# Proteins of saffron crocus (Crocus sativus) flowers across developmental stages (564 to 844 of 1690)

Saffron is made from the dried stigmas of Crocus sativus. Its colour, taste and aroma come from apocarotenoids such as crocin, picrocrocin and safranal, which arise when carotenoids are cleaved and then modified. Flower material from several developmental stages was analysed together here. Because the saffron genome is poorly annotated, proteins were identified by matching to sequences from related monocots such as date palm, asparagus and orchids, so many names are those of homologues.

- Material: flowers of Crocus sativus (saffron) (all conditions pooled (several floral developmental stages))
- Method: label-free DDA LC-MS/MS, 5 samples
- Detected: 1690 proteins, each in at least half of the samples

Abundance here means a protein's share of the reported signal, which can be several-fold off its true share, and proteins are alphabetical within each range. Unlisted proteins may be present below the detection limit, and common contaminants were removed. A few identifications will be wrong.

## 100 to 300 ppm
A0A059VEW8 (Elongation factor 1) from Lilium regale; A0A0A6ZE44 (L-ascorbate peroxidase) from Lilium hybrid; A0A0A7RHJ3 (Chloroplast 1-hydroxy-2-methyl-2-(E)-butenyl-4-diphosphate synthase) from Narcissus tazetta; A0A1S5VK40 (Beta-glucosidase 12) from Crocus sativus; A0A2U8XEB7 (Aldehyde dehydrogenase) from Crocus sativus; A4U43_C01F13000 (Dihydrolipoyl dehydrogenase) [A0A5P1FRH1] from Asparagus officinalis; A4U43_C01F14420 (Lactoylglutathione lyase) [A0A5P1FT16] from Asparagus officinalis; A4U43_C01F15660 (Ribosomal protein L5 C-terminal domain-containing protein) [A0A5P1FPV6] from Asparagus officinalis; A4U43_C01F16410 (Uncharacterized protein) [A0A5P1FPT8] from Asparagus officinalis; A4U43_C01F17660 (Uncharacterized protein) [A0A5P1FQR2] from Asparagus officinalis; A4U43_C01F25860 (Phospholipase D) [A0A5P1FT12] from Asparagus officinalis; A4U43_C01F30960 (Eukaryotic translation initiation factor 3 subunit D) [A0A5P1FTQ1] from Asparagus officinalis; A4U43_C01F30970 (Peptidyl-prolyl cis-trans isomerase) [A0A5P1FWF3] from Asparagus officinalis.
A4U43_C01F35790 (RRM domain-containing protein) [A0A5P1FUZ9] from Asparagus officinalis; A4U43_C02F11800 (threonine synthase) [A0A5P1FMH5] from Asparagus officinalis; A4U43_C02F12190 (Alpha-mannosidase) [A0A5P1FMR1] from Asparagus officinalis; A4U43_C02F1380 (DCD domain-containing protein) [A0A5P1FFP3] from Asparagus officinalis; A4U43_C02F18670 (UBC core domain-containing protein) [A0A5P1FN82] from Asparagus officinalis; A4U43_C02F5000 (Enoyl reductase (ER) domain-containing protein) [A0A5P1FG05] from Asparagus officinalis; A4U43_C02F5600 (Cysteine synthase) [A0A5P1FG64] from Asparagus officinalis; A4U43_C02F6190 (PCI domain-containing protein) [A0A5P1FGA0] from Asparagus officinalis; A4U43_C02F6620 (L-ascorbate peroxidase) [A0A5P1FJ75] from Asparagus officinalis; A4U43_C02F8490 (FAD/NAD(P)-binding domain-containing protein) [A0A5P1FJN4] from Asparagus officinalis; A4U43_C03F10680 (Phosphoglycerate kinase) [A0A5P1FE03] from Asparagus officinalis; A4U43_C03F11010 (Peptidase C14 caspase domain-containing protein) [A0A5P1F9V0] from Asparagus officinalis; A4U43_C03F19440 (carbamoyl-phosphate synthase (glutamine-hydrolyzing)) [A0A5P1FC62] from Asparagus officinalis.
A4U43_C03F19640 (P-type H(+)-exporting transporter) [A0A5P1FC85] from Asparagus officinalis; A4U43_C03F2250 (Eukaryotic translation initiation factor 3 subunit I) [A0A5P1F6R3] from Asparagus officinalis; A4U43_C03F30260 (N-acetyltransferase domain-containing protein) [A0A5P1FFY3] from Asparagus officinalis; A4U43_C03F3220 (26S proteasome non-ATPase regulatory subunit 1 homolog) [A0A5P1F7P5] from Asparagus officinalis; A4U43_C03F3620 (Glucose-6-phosphate isomerase) [A0A5P1FBH5] from Asparagus officinalis; A4U43_C03F5020 (Glutamate dehydrogenase) [A0A5P1FBV4] from Asparagus officinalis; A4U43_C03F7280 (Carbohydrate kinase FGGY C-terminal domain-containing protein) [A0A5P1F825] from Asparagus officinalis; A4U43_C03F8440 (NADH:ubiquinone reductase (non-electrogenic)) [A0A5P1FB45] from Asparagus officinalis; A4U43_C04F12200 (Tubulin/FtsZ GTPase domain-containing protein) [A0A5P1F4Q5] from Asparagus officinalis; A4U43_C04F12260 (Proteasome subunit beta) [A0A5P1F0A2] from Asparagus officinalis; A4U43_C04F12890 (Haloacid dehalogenase-like hydrolase domain-containing protein Sgpp) [A0A5P1F0D9] from Asparagus officinalis; A4U43_C04F13700 (Small ubiquitin-related modifier) [A0A5P1F2G1] from Asparagus officinalis; A4U43_C04F16920 (Prefoldin subunit 2) [A0A5P1F219] from Asparagus officinalis.
A4U43_C04F27330 (beta-galactosidase) [A0A5P1F6S2] from Asparagus officinalis; A4U43_C04F28640 (T-complex protein 1 subunit eta) [A0A5P1F524] from Asparagus officinalis; A4U43_C04F33470 (Clathrin light chain) [A0A5P1F5G3] from Asparagus officinalis; A4U43_C04F4210 (Uncharacterized protein) [A0A5P1EYN9] from Asparagus officinalis; A4U43_C05F1100 (Ribosomal protein) [A0A5P1ETZ8] from Asparagus officinalis; A4U43_C05F11310 (GrpE protein homolog) [A0A5P1EUM1] from Asparagus officinalis; A4U43_C05F11500 (4-hydroxy-4-methyl-2-oxoglutarate aldolase) [A0A5P1ER05] from Asparagus officinalis; A4U43_C05F12940 (Histidine kinase/HSP90-like ATPase domain-containing protein) [A0A5P1ERU0] from Asparagus officinalis; A4U43_C05F13770 (Uncharacterized protein) [A0A5P1ERE7] from Asparagus officinalis; A4U43_C05F16790 (Beta-glucosidase) [A0A5P1EW05] from Asparagus officinalis; A4U43_C05F18470 (phosphoenolpyruvate carboxylase) [A0A5P1ESN7] from Asparagus officinalis; A4U43_C05F24490 (Plasma membrane ATPase) [A0A5P1EVL1] from Asparagus officinalis; A4U43_C05F27310 (Dienelactone hydrolase domain-containing protein) [A0A5P1EWG6] from Asparagus officinalis.
A4U43_C05F30380 (Calponin-homology (CH) domain-containing protein) [A0A5P1EW22] from Asparagus officinalis; A4U43_C05F31450 (phosphopyruvate hydratase) [A0A5P1EVV7] from Asparagus officinalis; A4U43_C05F31690 (dynamin GTPase) [A0A5P1F0A4] from Asparagus officinalis; A4U43_C05F34830 (NADPH--cytochrome P450 reductase) [A0A5P1EWX4] from Asparagus officinalis; A4U43_C05F9420 (UspA domain-containing protein) [A0A5P1ERH6] from Asparagus officinalis; A4U43_C06F1240 (Glyceraldehyde 3-phosphate dehydrogenase NAD(P) binding domain-containing protein) [A0A5P1EJ62] from Asparagus officinalis; A4U43_C06F8960 (NADH-cytochrome b5 reductase) [A0A5P1EKL0] from Asparagus officinalis; A4U43_C07F11320 (Uncharacterized protein) [A0A5P1EG97] from Asparagus officinalis; A4U43_C07F11430 (S-adenosylmethionine synthetase C-terminal domain-containing protein) [A0A5P1EEF3] from Asparagus officinalis; A4U43_C07F12300 (UspA domain-containing protein) [A0A5P1EDB5] from Asparagus officinalis; A4U43_C07F14070 (Uncharacterized protein) [A0A5P1EC34] from Asparagus officinalis; A4U43_C07F18050 (Glutaredoxin-dependent peroxiredoxin) [A0A5P1EES6] from Asparagus officinalis; A4U43_C07F19210 (NmrA-like domain-containing protein) [A0A5P1EDH1] from Asparagus officinalis.
A4U43_C07F21100 (dihydroxy-acid dehydratase) [A0A5P1EDS6] from Asparagus officinalis; A4U43_C07F30340 (adenine phosphoribosyltransferase) [A0A5P1EGD4] from Asparagus officinalis; A4U43_C07F450 (acetyl-CoA carboxytransferase) [A0A5P1EBF1] from Asparagus officinalis; A4U43_C07F5540 (Superoxide dismutase) [A0A5P1E9L2] from Asparagus officinalis; A4U43_C07F7320 (Translation initiation factor IF2/IF5 domain-containing protein) [A0A5P1EA32] from Asparagus officinalis; A4U43_C07F9240 (3-oxoacyl-[acyl-carrier-protein] synthase) [A0A5P1EAJ0] from Asparagus officinalis; A4U43_C09F11100 (Dehydrogenase E1 component domain-containing protein) [A0A5P1E6Z6] from Asparagus officinalis; A4U43_C09F15420 (Calnexin homolog) [A0A5P1ECL8] from Asparagus officinalis; A4U43_C09F2180 (Glyceraldehyde 3-phosphate dehydrogenase NAD(P) binding domain-containing protein) [A0A5P1E6I2] from Asparagus officinalis; A4U43_C09F2450 (Protein disulfide-isomerase) [A0A5P1E510] from Asparagus officinalis; A4U43_C09F6400 (Isopropylmalate dehydrogenase-like domain-containing protein) [A0A5P1E686] from Asparagus officinalis; A4U43_C10F18910 (Pre-mRNA-processing factor 19) [A0A5P1E797] from Asparagus officinalis; A4U43_C10F2770 (STI1 domain-containing protein) [A0A5P1E4L3] from Asparagus officinalis.
A4U43_C10F5480 (Small ubiquitin-related modifier) [A0A5P1E0W7] from Asparagus officinalis; A4U43_UnF1400 (RuBisCO large subunit-binding protein subunit beta, chloroplastic) [A0A1R3L7I1] from Asparagus officinalis; A4U43_UnF2370 (3-deoxy-8-phosphooctulonate synthase) [A0A1R3L7B0] from Asparagus officinalis; A4U43_UnF2480 (6-phosphogluconate dehydrogenase NADP-binding domain-containing protein) [A0A1R3L7B8] from Asparagus officinalis; ACO3 (Aconitate hydratase 3, mitochondrial) [Q9SIB9] from Arabidopsis thaliana; ACT2 (Actin-2) [Q96292] from Arabidopsis thaliana; ACX4 (Acyl-coenzyme A oxidase 4, peroxisomal) [A0A2I0WZU8] from Dendrobium catenatum; ADH1 (Alcohol dehydrogenase 1) [P00333] from Zea mays; AHA11 (ATPase 11, plasma membrane-type) [Q9LV11] from Arabidopsis thaliana; ANN1 (Annexin D1) [Q9SYT0] from Arabidopsis thaliana; ANS (Leucoanthocyanidin dioxygenase) [A0A2I0WD41] from Dendrobium catenatum; ARA12 (Subtilisin-like protease) [A0A2I0X5E3] from Dendrobium catenatum; ARGAH2 (Arginase 2, chloroplastic/mitochondrial) [Q9ZPF5] from Arabidopsis thaliana.
ASP4 (Aspartate aminotransferase, cytoplasmic isozyme 2) [P46646] from Arabidopsis thaliana; At2g33210 (Chaperonin CPN60-like 1, mitochondrial) [Q8L7B5] from Arabidopsis thaliana; At3g03100 (Probable NADH dehydrogenase [ubiquinone] 1 alpha subcomplex subunit 12) [Q9M9M9] from Arabidopsis thaliana; At3g15020 (Malate dehydrogenase 2, mitochondrial) [Q9LKA3] from Arabidopsis thaliana; At4g09670 (Uncharacterized oxidoreductase At4g09670) [Q9SZ83] from Arabidopsis thaliana; ATP4 (ATP synthase protein MI25) [Q04613] from Arabidopsis thaliana; B0616E02-H0507E05.7 (Arginase 1, mitochondrial) [B8AU84] from Oryza sativa; BFJ63_vAg3809 (Ribosomal protein L6 alpha-beta domain-containing protein) [A0A4Q2W328] from Fusarium oxysporum f. sp. narcissi; CAD5 (Probable cinnamyl alcohol dehydrogenase 5) [Q0J6T3] from Oryza sativa; CCD (Carotenoid 9,10(9',10')-cleavage dioxygenase) [Q84KG5] from Crocus sativus; CDC48 (Cell division cycle protein 48 like) [A0A2I0VQC0] from Dendrobium catenatum; CHS (Chalcone synthase) [A0A411MR92] from Crocus sativus; CPN60B3 (Chaperonin 60 subunit beta 3, chloroplastic) [C0Z361] from Arabidopsis thaliana.
CrtISO (prolycopene isomerase) [A0A0S3B0A4] from Crocus sativus; CYP19-3 (Peptidyl-prolyl cis-trans isomerase) [A0A2I0W5E5] from Dendrobium catenatum; CYS6 (Cysteine proteinase inhibitor 6) [Q8H0X6] from Arabidopsis thaliana; DXR (1-deoxy-D-xylulose-5-phosphate reductoisomerase) [A0A2I0XG93] from Dendrobium catenatum; ENO2 (phosphopyruvate hydratase) [A0A2I0VJK3] from Dendrobium catenatum; FDH1 (Formate dehydrogenase, mitochondrial) [A0A2I0XG91] from Dendrobium catenatum; FUM2 (fumarate hydratase) [A0A2I0WCE2] from Dendrobium catenatum; GDI1 (Guanosine nucleotide diphosphate dissociation inhibitor 1) [Q96254] from Arabidopsis thaliana; GF14C (14-3-3-like protein GF14-C) [Q6ZKC0] from Oryza sativa; GLDP2 (Glycine dehydrogenase (decarboxylating) 2, mitochondrial) [O80988] from Arabidopsis thaliana; GME-2 (GDP-mannose 3,5-epimerase 2) [Q2R1V8] from Oryza sativa; HSP70-14 (Heat shock 70 kDa protein 14) [A0A2I0WTF9] from Dendrobium catenatum; HSP81-3 (Heat shock protein 81-3) [A0A2I0VDN6] from Dendrobium catenatum.
L7R917 (Fimbrin 1) from Lilium longiflorum; LCY-2 (Chromoplast lycopene cyclase) [A0A0S3B056] from Crocus sativus; LDOX (Leucoanthocyanidin dioxygenase) [A0A411MRE6] from Crocus sativus; LOC103695676 (Flowering locus K homology domain) [A0A8B7BF27] from Phoenix dactylifera; LOC103695693 (60S ribosomal protein L17) [A0A8B7BF59] from Phoenix dactylifera; LOC103695978 (Glycerol-3-phosphate dehydrogenase) [A0A8B7BG27] from Phoenix dactylifera; LOC103696573 (transaldolase) [A0A8B7BGT4] from Phoenix dactylifera; LOC103696760 (Heat shock 70 kDa protein 4-like) [A0A8B7BH44] from Phoenix dactylifera; LOC103696946 (Actin-interacting protein 1-2-like) [A0A8B7BHX7] from Phoenix dactylifera; LOC103697103 (Probable pyridoxal 5'-phosphate synthase subunit PDX1.1) [A0A8B7BHU8] from Phoenix dactylifera; LOC103697388 (Pyruvate dehydrogenase E1 component subunit alpha) [A0A8B7BIK4] from Phoenix dactylifera; LOC103698058 (UDP-D-apiose/UDP-D-xylose synthase 2) [A0A8B7BJ87] from Phoenix dactylifera; LOC103698092 (Calnexin homolog) [A0A8B7BJC0] from Phoenix dactylifera.
LOC103698392 (Phosphotransferase) [A0A8B9A3W4] from Phoenix dactylifera; LOC103698595 (dihydroxy-acid dehydratase) [A0A8B7BK67] from Phoenix dactylifera; LOC103698629 (Acireductone dioxygenase) [A0A8B9AGE9] from Phoenix dactylifera; LOC103699144 (UDP-D-apiose/UDP-D-xylose synthase 2-like) [A0A8B9AM25] from Phoenix dactylifera; LOC103700344 (Expansin) [A0A8B7BL15] from Phoenix dactylifera; LOC103701371 (Dihydrolipoamide acetyltransferase component of pyruvate dehydrogenase complex) [A0A8B7BML0] from Phoenix dactylifera; LOC103701775 (14-3-3 protein 6-like) [A0A8B7BNK6] from Phoenix dactylifera; LOC103701964 (Acetyl-CoA acetyltransferase, cytosolic 1-like) [A0A8B7BNW3] from Phoenix dactylifera; LOC103702283 (Citrate synthase) [A0A8B7BPN7] from Phoenix dactylifera; LOC103702408 (Uncharacterized protein At1g32220, chloroplastic isoform X1) [A0A8B7BQ23] from Phoenix dactylifera; LOC103702710 (Glucose-6-phosphate isomerase) [A0A8B7BQY5] from Phoenix dactylifera; LOC103703200 (4-coumarate--CoA ligase) [A0A8B7BS13] from Phoenix dactylifera; LOC103703651 (Plasma membrane ATPase) [A0A8B7BT74] from Phoenix dactylifera.
LOC103703741 (inorganic diphosphatase) [A0A8B7BTF2] from Phoenix dactylifera; LOC103704469 (ATP synthase subunit gamma) [A0A8B8ZJ01] from Phoenix dactylifera; LOC103704601 (peptide-methionine (S)-S-oxide reductase) [A0A8B7BVF8] from Phoenix dactylifera; LOC103704604 (Coatomer subunit beta') [A0A8B7BVC0] from Phoenix dactylifera; LOC103704699 (Heat shock 70 kDa protein 15-like) [A0A8B7BVL2] from Phoenix dactylifera; LOC103705255 (Mannose-1-phosphate guanyltransferase alpha-like isoform X4) [A0A8B8J3D6] from Phoenix dactylifera; LOC103705389 (Succinate dehydrogenase [ubiquinone] flavoprotein subunit, mitochondrial) [A0A8B7BXD0] from Phoenix dactylifera; LOC103705715 (DnaJ protein homolog) [A0A8B7BY30] from Phoenix dactylifera; LOC103705833 (phosphoenolpyruvate carboxylase) [A0A8B7BYC6] from Phoenix dactylifera; LOC103705887 (60S ribosomal protein L24-like) [A0A8B7BYF4] from Phoenix dactylifera; LOC103706349 (Triosephosphate isomerase, chloroplastic) [A0A8B7BZM1] from Phoenix dactylifera; LOC103706371 (Pyrophosphate--fructose 6-phosphate 1-phosphotransferase subunit alpha-like isoform X1) [A0A8B8ZGA0] from Phoenix dactylifera; LOC103706435 (Pyruvate kinase) [A0A8B8J3Y8] from Phoenix dactylifera.
LOC103706521 (Alpha-soluble NSF attachment protein-like) [A0A8B7C045] from Phoenix dactylifera; LOC103706592 (Heat shock protein 90-5, chloroplastic-like) [A0A8B7C0A8] from Phoenix dactylifera; LOC103708108 (glutamate-1-semialdehyde 2,1-aminomutase) [A0A8B7C3S3] from Phoenix dactylifera; LOC103708593 (Mitochondrial proton/calcium exchanger protein) [A0A8B7C4V9] from Phoenix dactylifera; LOC103708986 (Ras-related protein Rab7) [A0A8B7C5S2] from Phoenix dactylifera; LOC103709247 (Probable mitochondrial-processing peptidase subunit beta, mitochondrial) [A0A8B7C6F0] from Phoenix dactylifera; LOC103709456 (14-3-3-like protein D isoform X2) [A0A8B7C6T6] from Phoenix dactylifera; LOC103709462 (phosphoenolpyruvate carboxylase) [A0A8B7C6X4] from Phoenix dactylifera; LOC103709664 (Transcription factor Pur-alpha 1-like) [A0A8B8J618] from Phoenix dactylifera; LOC103709753 (ATP synthase subunit d, mitochondrial) [A0A8B7C7L2] from Phoenix dactylifera; LOC103710588 (Sucrose-phosphate synthase) [A0A8B7C9H4] from Phoenix dactylifera; LOC103710871 (Actin-depolymerizing factor 7 isoform X2) [A0A8B9A0K6] from Phoenix dactylifera; LOC103711190 (NADH dehydrogenase [ubiquinone] iron-sulfur protein 7, mitochondrial-like) [A0A8B7CB74] from Phoenix dactylifera.
LOC103711718 (Pyrophosphate--fructose 6-phosphate 1-phosphotransferase subunit alpha) [A0A8B7CCI4] from Phoenix dactylifera; LOC103712361 (Ribonuclease) [A0A8B7CDW1] from Phoenix dactylifera; LOC103712454 (MA3 DOMAIN-CONTAINING TRANSLATION REGULATORY FACTOR 1-like) [A0A8B7CDW7] from Phoenix dactylifera; LOC103712836 (Nucleosome assembly protein 12-like isoform X1) [A0A8B7CEZ7] from Phoenix dactylifera; LOC103713910 (Patellin-3-like) [A0A8B8ZNC3] from Phoenix dactylifera; LOC103714198 (Dynamin-related protein 5A) [A0A8B7CHW9] from Phoenix dactylifera; LOC103714474 (Glucose-1-phosphate adenylyltransferase) [A0A8B7MVI1] from Phoenix dactylifera; LOC103714924 (Heat shock protein 90-6, mitochondrial) [A0A8B7CJL0] from Phoenix dactylifera; LOC103715123 (T-complex protein 1 subunit gamma) [A0A8B7CK58] from Phoenix dactylifera; LOC103715243 (Eukaryotic peptide chain release factor subunit 1-3-like) [A0A8B7CKD4] from Phoenix dactylifera; LOC103716080 (Methyltransferase) [A0A8B8ZEK2] from Phoenix dactylifera; LOC103716485 (Triosephosphate isomerase, cytosolic) [A0A8B7CN34] from Phoenix dactylifera; LOC103716534 (Coatomer subunit alpha) [A0A8B7CNA4] from Phoenix dactylifera.
LOC103716616 (Prohibitin) [A0A8B8J9M2] from Phoenix dactylifera; LOC103716719 (RNA-binding protein 1-like isoform X1) [A0A8B7CNS7] from Phoenix dactylifera; LOC103717174 (Serine hydroxymethyltransferase) [A0A8B7CPP6] from Phoenix dactylifera; LOC103717246 (oligopeptidase A) [A0A8B7CPS9] from Phoenix dactylifera; LOC103717490 ([acyl-carrier-protein] S-malonyltransferase) [A0A8B7CQE6] from Phoenix dactylifera; LOC103717591 (Succinate--CoA ligase) [A0A8B8JAK9] from Phoenix dactylifera; LOC103717795 (probable D-2-hydroxyglutarate dehydrogenase, mitochondrial) [A0A8B9B2K0] from Phoenix dactylifera; LOC103718059 (ATP-dependent Clp protease proteolytic subunit) [A0A8B7CRT0] from Phoenix dactylifera; LOC103718180 (UDP-glucose 6-dehydrogenase) [A0A8B7CS18] from Phoenix dactylifera; LOC103718348 (UBP1-associated protein 2A-like) [A0A8B7CSC2] from Phoenix dactylifera; LOC103718516 (Protein disulfide isomerase-like 2-3) [A0A8B7CSV2] from Phoenix dactylifera; LOC103718816 (KH domain-containing protein HEN4 isoform X2) [A0A8B7CTC4] from Phoenix dactylifera; LOC103719107 (Reactive Intermediate Deaminase A, chloroplastic isoform X1) [A0A8B7CTW6] from Phoenix dactylifera.
LOC103720462 (26S proteasome non-ATPase regulatory subunit 4 homolog isoform X1) [A0A8B8ZIE0] from Phoenix dactylifera; LOC103720559 (CCT-theta) [A0A8B9AQ78] from Phoenix dactylifera; LOC103721022 (Galactokinase) [A0A8B7CYG5] from Phoenix dactylifera; LOC103721281 (40S ribosomal protein S8) [A0A8B7CZ21] from Phoenix dactylifera; LOC103721803 (Acetyltransferase component of pyruvate dehydrogenase complex) [A0A8B7D0B3] from Phoenix dactylifera; LOC103722295 (Glucose-6-phosphate isomerase) [A0A8B7D112] from Phoenix dactylifera; LOC103722484 (Acetyl-CoA acetyltransferase, cytosolic 1-like) [A0A8B8JCQ9] from Phoenix dactylifera; LOC103722542 (26S proteasome non-ATPase regulatory subunit 14 homolog) [A0A8B7D1Y0] from Phoenix dactylifera; LOC103723025 (Heat shock 70 kDa protein 4-like) [A0A8B7D3H7] from Phoenix dactylifera; LOC103723723 (Dihydrolipoyl dehydrogenase) [A0A8B7D4Z0] from Phoenix dactylifera; LOC103723959 (Coatomer subunit delta) [A0A8B7D4X3] from Phoenix dactylifera; LOC108511071 (fructose-bisphosphate aldolase) [A0A8B7MSS6] from Phoenix dactylifera; LOC120103976 (Prohibitin) [A0A8B8ZHT9] from Phoenix dactylifera.
LOC120106801 (Gamma-aminobutyrate transaminase 1, mitochondrial) [A0A8B8ZNI2] from Phoenix dactylifera; LOC120108197 (Cation/H(+) antiporter 19-like) [A0A8B8ZTT6] from Phoenix dactylifera; LOC120111506 (60S ribosomal protein L7-2-like) [A0A8B9AKJ0] from Phoenix dactylifera; LOC120112916 (Actin-depolymerizing factor 7 isoform X1) [A0A8B9AYT1] from Phoenix dactylifera; LPD1 (Dihydrolipoyl dehydrogenase) [A0A2I0VHI7] from Dendrobium catenatum; LsCHSb (Chalcone synthase) [A0A0N7KBY5] from Lilium speciosum; MA16_Dca000597 (Ubiquitin-fold modifier 1) [A0A2I0WUB1] from Dendrobium catenatum; MA16_Dca000740 (Dihydrolipoamide acetyltransferase component of pyruvate dehydrogenase complex) [A0A2I0WUQ2] from Dendrobium catenatum; MA16_Dca000887 (Pyruvate kinase) [A0A2I0WV72] from Dendrobium catenatum; MA16_Dca002552 (RuBisCO large subunit-binding protein subunit beta, chloroplastic) [A0A2I0W0U5] from Dendrobium catenatum; MA16_Dca002995 (14-3-3-like protein) [A0A2I0X9A6] from Dendrobium catenatum; MA16_Dca003075 (Isocitrate dehydrogenase) [A0A2I0XBR5] from Dendrobium catenatum; MA16_Dca005862 (Cysteine synthase) [A0A2I0WXE8] from Dendrobium catenatum.
MA16_Dca011376 (T-complex protein 1 subunit gamma) [A0A2I0WP07] from Dendrobium catenatum; MA16_Dca011421 (B2 protein) [A0A2I0WK72] from Dendrobium catenatum; MA16_Dca012205 (NADH dehydrogenase [ubiquinone] flavoprotein 2, mitochondrial) [A0A2I0VQ20] from Dendrobium catenatum; MA16_Dca012395 (Methyltransferase) [A0A2I0WYB1] from Dendrobium catenatum; MA16_Dca019018 (oligopeptidase A) [A0A2I0XIP6] from Dendrobium catenatum; MA16_Dca019756 (NADH dehydrogenase [ubiquinone] iron-sulfur protein 8, mitochondrial) [A0A2I0WEW3] from Dendrobium catenatum; MA16_Dca020532 (protein-serine/threonine phosphatase) [A0A2I0W9V8] from Dendrobium catenatum; MA16_Dca020807 (Acylpyruvate hydrolase) [A0A2I0XFU3] from Dendrobium catenatum; MA16_Dca021151 (Diphosphomevalonate decarboxylase) [A0A2I0XIS2] from Dendrobium catenatum; MA16_Dca021524 (Phosphoserine aminotransferase) [A0A2I0VDH7] from Dendrobium catenatum; MA16_Dca024060 (Dihydropyrimidine dehydrogenase (NADP+)) [A0A2I0VCL9] from Dendrobium catenatum; MA16_Dca024146 (Ribonuclease) [A0A2I0VQB7] from Dendrobium catenatum; MA16_Dca025532 (Histone H2A) [A0A2I0VX82] from Dendrobium catenatum.
MSI2 (WD-40 repeat-containing protein MSI2) [A0A2I0WNE9] from Dendrobium catenatum; MYB (MYB transcription factor) [H6B4C0] from Crocus sativus; NAD9 (NADH dehydrogenase [ubiquinone] iron-sulfur protein 3) [Q35322] from Oryza sativa; Os02g0815500 (Alcohol dehydrogenase class-3) [Q0DWH1] from Oryza sativa; PBA1 (Proteasome subunit beta type-6) [Q8LD27] from Arabidopsis thaliana; PCNA (Proliferating cell nuclear antigen) [A0A2I0X5A9] from Dendrobium catenatum; PDC2 (Pyruvate decarboxylase 2) [Q9FFT4] from Arabidopsis thaliana; PDI (Protein disulfide-isomerase) [A0A2I0XH65] from Dendrobium catenatum; PDX13 (Pyridoxal 5'-phosphate synthase subunit PDX1.3) [Q8L940] from Arabidopsis thaliana; PGD1 (6-phosphogluconate dehydrogenase, decarboxylating 1, chloroplastic) [Q9SH69] from Arabidopsis thaliana; PGDH2 (D-3-phosphoglycerate dehydrogenase 2, chloroplastic) [O04130] from Arabidopsis thaliana; PGI1 (Glucose-6-phosphate isomerase) [A0A2I0VQQ4] from Dendrobium catenatum; PNSL5 (Photosynthetic NDH subunit of lumenal location 5, chloroplastic) [Q9ASS6] from Arabidopsis thaliana.
PPA5 (Soluble inorganic pyrophosphatase 5) [O82597] from Arabidopsis thaliana; PURA (Adenylosuccinate synthetase, chloroplastic) [A0A5P1ECX7] from Asparagus officinalis; Q08062 (Malate dehydrogenase, cytoplasmic) from Zea mays; Q9SP07 (14-3-3-like protein) from Lilium longiflorum; RBG7 (Glycine-rich RNA-binding protein 7) [Q03250] from Arabidopsis thaliana; RH37 (DEAD-box ATP-dependent RNA helicase 37) [Q84W89] from Arabidopsis thaliana; RHM1 (Putative rhamnose biosynthetic enzyme 1) [A0A2I0VHC5] from Dendrobium catenatum; RPL3 (60S ribosomal protein L3) [A0A2I0WTE3] from Dendrobium catenatum; RPL37A (Ribosomal protein L37) [A0A2I0VUN8] from Dendrobium catenatum; RPT5A (26S proteasome regulatory subunit 6A homolog A) [Q9SEI2] from Arabidopsis thaliana; SAL1 (3'(2'),5'-bisphosphate nucleotidase 1) [Q42546] from Arabidopsis thaliana; SAPK6 (Serine/threonine-protein kinase SAPK6) [Q6ZI44] from Oryza sativa; SKP1 (SKP1-like protein 1) [Q6PL11] from Oryza sativa.
SODCC.3 (Superoxide dismutase [Cu-Zn] 4A) [P23345] from Zea mays; SODCC2 (Superoxide dismutase [Cu-Zn] 2) [P28757] from Oryza sativa; SUS1 (Sucrose synthase 1) [P31924] from Oryza sativa; SuSy1 (Sucrose synthase) [W8RNA6] from Lilium davidii; TDX (TPR repeat-containing thioredoxin TDX) [A0A2I0VK73] from Dendrobium catenatum; TEF-C (Elongation factor 1-alpha C) [A0A2I0VCV4] from Dendrobium catenatum; THI1-1 (Thiamine thiazole synthase 1, chloroplastic) [Q41738] from Zea mays; TKL-1 (Transketolase-1, chloroplastic) [Q8RWV0] from Arabidopsis thaliana; TRN1 (Transportin-1) [A0A2I0XAE8] from Dendrobium catenatum; TUBA5 (Tubulin alpha-5 chain) [B9DHQ0] from Arabidopsis thaliana; TUBB1 (Tubulin beta-1 chain) [P18025] from Zea mays; TUBB1 (Tubulin beta chain) [A0A2I0WQC3] from Dendrobium catenatum; TUBB9 (Tubulin beta-9 chain) [P29517] from Arabidopsis thaliana.
UGD4 (UDP-glucose 6-dehydrogenase 4) [Q9FM01] from Arabidopsis thaliana; UGD5 (UDP-glucose 6-dehydrogenase 5) [Q2QS13] from Oryza sativa; UGE5 (UDP-glucose 4-epimerase 5) [Q9SN58] from Arabidopsis thaliana; UGT74AD2 (Glycosyltransferase) [A0A0S3B0L4] from Crocus sativus; UMPS1 (Uridine 5'-monophosphate synthase) [Q9LDN2] from Oryza sativa; Xyl2 (Beta-xylosidase/alpha-L-arabinofuranosidase 2) [A0A2I0W1X1] from Dendrobium catenatum; Y5-7 (Actin bundling protein ABP135) [Q9SQH4] from Lilium longiflorum; YPTM2 (GTP-binding protein YPTM2) [A0A2I0VNH9] from Dendrobium catenatum.